Saccharomyces cerevisiae YGL117W (Uncharacterized protein YGL117W)

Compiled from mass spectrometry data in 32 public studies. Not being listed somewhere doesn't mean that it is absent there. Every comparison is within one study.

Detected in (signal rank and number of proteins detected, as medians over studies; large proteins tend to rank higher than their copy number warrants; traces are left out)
cultured cells — no. 1900 of 3800 (23 studies, middle half 1200 to 2100)

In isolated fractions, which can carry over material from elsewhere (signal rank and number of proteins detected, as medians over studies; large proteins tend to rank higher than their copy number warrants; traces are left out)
cultured cells, chromatin — no. 500 of 4600 (1 study)

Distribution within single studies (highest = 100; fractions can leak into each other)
fractions of cultured cells: carbonate-washed membranes 100, ER membranes, Rtn1 immunoisolation 79, crude membranes 58, whole 46
fractions of cultured cells: cytosol 100, 24,000 g pellet 22, 3,000 g pellet 21, 6,000 g pellet 21, down to 12,000 g pellet 17

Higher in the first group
ymr1∆ inp53∆ mutant Saccharomyces cerevisiae cells; tryptophan-lacking vs tryptophan-containing medium, both in hydroxyurea: 17-fold (n=3)
Saccharomyces cerevisiae BY4741 rrp6 deletion cells vs Saccharomyces cerevisiae BY4741 wild-type cells; rrp6 deletion vs wild type, both naive: 2-fold (n=4)
Saccharomyces cerevisiae W303-derived yeast cells; atg13 pho81 double deletion vs wild type, both under phosphate starvation: quantified only in double KO P-starved (n=3)

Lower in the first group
whole-cell extract of alpha-factor G1-arrested Saccharomyces cerevisiae cells; Zeocin vs untreated, in arp8 deletion cells: 1.4-fold (n=3)
whole-cell homogenate of Saccharomyces cerevisiae (strain SSY122) cells grown in SCD medium; 8 mM DTT (2 h) vs untreated: 2-fold (n=3)
Saccharomyces cerevisiae cells; ethanol vs glucose as carbon source, wild type: quantified only in WT glucose (n=4)
whole cells of Saccharomyces cerevisiae strain BY4741; oleate vs glucose as carbon source: 2.1-fold (n=4)
haploid Saccharomyces cerevisiae cells grown in SCD medium; prior heat shock vs no heat shock, 20 h glucose starvation: 2.6-fold (n=4)

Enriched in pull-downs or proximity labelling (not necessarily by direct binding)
anti-GFP pull-downs from Saccharomyces cerevisiae cells grown in galactose medium; Hsp78-GFP pull-down vs control pull-down: quantified only in WT Hsp78-GFP (n=4)

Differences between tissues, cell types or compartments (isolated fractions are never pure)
Saccharomyces cerevisiae cells expressing Elo3 bait grown in SCD complete medium; Elo3-isolated ER membranes vs whole cell lysate: 2.6-fold higher (n=3)
Saccharomyces cerevisiae cells expressing Rtn1 bait grown in SCD complete medium; Rtn1-isolated ER membranes vs whole cell lysate: 2.9-fold higher (n=3)